Bos taurus USP24 – Ubiquitin carboxyl-terminal hydrolase 24

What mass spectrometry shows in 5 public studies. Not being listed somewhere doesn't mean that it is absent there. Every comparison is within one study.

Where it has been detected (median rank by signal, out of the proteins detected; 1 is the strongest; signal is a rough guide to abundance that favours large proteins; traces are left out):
* sperm: #200 of 1400 (1 study)
* kidney: #1400 of 5200 (1 study)
* endometrial epithelial cells: #860 of 1700 (1 study)
* MDBK cells: #1500 of 3100 (1 study)
* MDBK cells (Bos taurus with Caprine alphaherpesvirus 1): #1600 of 3100 (1 study)
* arcuate nucleus: #2900 of 4300 (1 study)